== Homo sapiens Keratin, type II cytoskeletal 2 oral (KRT76) ==

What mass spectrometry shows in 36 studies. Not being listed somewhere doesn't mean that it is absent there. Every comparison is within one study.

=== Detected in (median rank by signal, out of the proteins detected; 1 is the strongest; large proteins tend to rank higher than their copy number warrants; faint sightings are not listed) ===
- gingiva  #8 of 1400 (1 study)
- epidermis of skin equivalent  #55 of 3700 (1 study)
- gingival crevicular fluid (Homo sapiens with microbial community)  #50 of 2500 (1 study)
- dental plaque (microbial community with Homo sapiens)  #100 of 2500 (1 study)
- saliva  #94 of 630 (10 studies, middle half 38 to 200)
- saliva (microbial community with Homo sapiens)  #140 of 1200 (2 studies, 24 to 250)
- epidermal keratinocytes  #310 of 3400 (2 studies, 250 to 360)
- sputum  #290 of 2200 (2 studies, 100 to 480)
- melanoma  #570 of 7300 (1 study)
- oral squamous cell carcinoma  #500 of 4600 (1 study)
- SiHa cells  #480 of 1400 (1 study)
- hair shaft  #280 of 440 (1 study)
- esophageal epithelium  #770 of 2500 (1 study)
- skin tumor  #1800 of 6500 (1 study)
- skin  #1400 of 3400 (3 studies, 640 to 1900)
- oral squamous cell carcinoma tissue  #1000 of 1700 (1 study)
- esophagus  #1900 of 4600 (4 studies, 520 to 2800)
- stratum corneum  #2000 of 3500 (1 study)
- municipal wastewater influent (microbial community with Homo sapiens)  #4800 of 9000 (1 study)

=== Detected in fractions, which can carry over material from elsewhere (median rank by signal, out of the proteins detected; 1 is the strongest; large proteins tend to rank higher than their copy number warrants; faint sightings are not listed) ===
- salivary pellicle, pellicle  #37 of 450 (1 study)

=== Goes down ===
- esophageal biopsies from humans | Barrett's esophagus vs normal esophagus | 3x (n=5)
- esophageal epithelial biopsies from adults | eosinophilic esophagitis vs healthy control | 2.1x (n=10)
- whole saliva of adults aged 55-64 years | periodontitis vs periodontally healthy | 1.7x (n=15)

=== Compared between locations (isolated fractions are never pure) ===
- Homo sapiens | cultured fibroblasts vs cultured keratinocytes | quantified only in keratinocytes (n=5)